# Transmembrane channel-like protein 5 (Tmc5) in Mus musculus [Q32NZ6]

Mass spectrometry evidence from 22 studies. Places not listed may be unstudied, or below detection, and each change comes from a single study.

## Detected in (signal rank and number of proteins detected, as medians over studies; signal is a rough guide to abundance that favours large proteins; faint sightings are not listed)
pelvis  rank 180 of 6100 (1 study)
forearm bone  rank 180 of 6400 (1 study)
femur  rank 380 of 6200 (1 study)
C2C12 cells  rank 730 of 6100 (2 studies, 400 to 1100)
cerebrospinal fluid  rank 570 of 2200 (1 study)
feces (microbial community with Mus musculus)  rank 520 of 750 (1 study)
GT1-7 cells  rank 1600 of 4200 (1 study)
IMG microglial cells  rank 3100 of 7300 (1 study)
small intestine epithelium  rank 2600 of 4900 (1 study)
colon epithelial cells  rank 4200 of 7300 (2 studies, 4200 to 4300)
colon epithelium (Mus musculus with Citrobacter rodentium)  rank 4400 of 6300 (1 study)
intestinal epithelial cells  rank 4800 of 7300 (1 study)
intestine  rank 5000 of 7800 (2 studies, 4900 to 5100)

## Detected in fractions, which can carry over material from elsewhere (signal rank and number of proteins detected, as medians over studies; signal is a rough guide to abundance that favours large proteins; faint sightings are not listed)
C2C12 cells, cytoplasm  rank 330 of 6900 (1 study)

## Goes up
MYCi361 vs untreated, both activated [primary B cells from mouse lymph nodes]: 3.8-fold (n=3)
oxaliplatin (50 uM, 48 h) vs vehicle [cultured dorsal root ganglion explants of adult wild-type mice]: 1.6-fold (n=4)
differentiated enterocyte-like state (Wnt inhibition with IWP-2) vs crypt-like state (Wnt stimulation with CHIR99021) [mini-gut organoids grown from mouse Lgr5+ intestinal stem cells in Matrigel]: quantified only in differentiated (n=3)
differentiated (Wnt inhibition, IWP-2) vs crypt-like (Wnt stimulation, CHIR99021) [mini-gut organoids grown in Matrigel from mouse Lgr5+ intestinal stem cells]: quantified only in Differentiated (n=3)
DEN-induced tumor vs nontumor tissue of DEN-treated mice [mitochondria isolated from liver of adult C3H/HeJ mice]: 2.4-fold (n=9)
LPS (100 ng/ml, 24 h) vs untrained [macrophages differentiated in culture from mouse Hoxb8 progenitors with M-CSF]: 1.6-fold (n=4)
poly(I:C) (10 µg/ml, 24 h) vs untrained [macrophages differentiated in culture from mouse Hoxb8 progenitors with M-CSF]: 2.1-fold (n=4)
cerulein-induced acute pancreatitis vs sham [pancreas of mice]: 2.6-fold (n=6)
heat stress vs control [mouse RAW264.7 macrophage cells]: 3.8-fold (n=3)

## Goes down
Myc knockout vs control [splenic follicular B cells from mice, sorted and activated in culture with anti-IgM and IL-4 for 24 h]: 1.8-fold (n=3)
activated vs naive [primary B cells from mouse lymph nodes]: 12-fold (n=3)
LPS and IL-4 (24 h) vs naive [CD19+ B cells sorted from lymph nodes of adult C57BL/6 mice]: 4.7-fold (n=3)

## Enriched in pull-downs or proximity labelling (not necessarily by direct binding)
LysoTag lysosome IP vs mock IP, wild-type VPS35 [anti-HA pull-downs from immortalized mouse embryonic fibroblasts]: 18-fold (n=6)
LysoTag lysosome IP vs mock IP, VPS35 D620N [anti-HA pull-downs from immortalized mouse embryonic fibroblasts]: 39-fold (n=6)